PF3D7_1019900 – Autophagy-related protein in Plasmodium falciparum

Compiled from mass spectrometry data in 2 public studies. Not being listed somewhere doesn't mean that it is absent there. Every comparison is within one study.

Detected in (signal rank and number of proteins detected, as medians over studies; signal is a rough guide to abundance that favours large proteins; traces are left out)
- cultured cells (Plasmodium falciparum with Homo sapiens): no. 550 of 2500 (1 study)
- gametocytes: no. 770 of 4300 (1 study)
- cultured cells: no. 1800 of 4100 (1 study)